# Long-chain triglyceride ketogenic diet versus control diet: acylcarnitines in WM3000 melanoma xenografts in mice

WM3000 human melanoma cells were grown as xenografts in immunocompromised mice. The mice were then fed a control diet or a ketogenic diet based on long-chain triglycerides, which is very high in fat and low in carbohydrate. Tumors were profiled for carnitine and acylcarnitines by targeted mass spectrometry.

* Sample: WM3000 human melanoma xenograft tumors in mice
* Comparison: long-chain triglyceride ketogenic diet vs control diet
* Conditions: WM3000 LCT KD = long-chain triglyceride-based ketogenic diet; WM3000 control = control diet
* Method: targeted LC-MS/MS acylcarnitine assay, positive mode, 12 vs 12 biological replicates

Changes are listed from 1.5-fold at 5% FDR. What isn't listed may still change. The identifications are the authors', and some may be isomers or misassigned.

Of 28 compounds compared, 2 were higher and 5 lower in “WM3000 LCT KD” than in “WM3000 control”.

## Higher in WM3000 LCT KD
metabolite	fold	replicates_agreeing
CAR 4:0;OH	5.2×	12/12
CAR DC5:0;3Me	1.6×	12/12

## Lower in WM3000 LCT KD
compound	fold	replicates_agreeing
Isobutyrylcarnitine	2×	11/12
CAR 5:1	1.7×	11/11
CAR 4:0;DC	1.7×	12/12
Isovalerylcarnitine	1.6×	11/12
CAR 18:1	1.6×	11/12

Hydroxybutyrylcarnitine (CAR 4:0;OH), a marker of ketone body supply, rises about fivefold. Several short-chain acylcarnitines derived from branched-chain amino acid breakdown are lower: isobutyrylcarnitine from valine, isovalerylcarnitine from leucine, and CAR 5:1 from isoleucine. This fits altered amino acid catabolism under the diet. Xenograft tissue also contains mouse stroma and blood.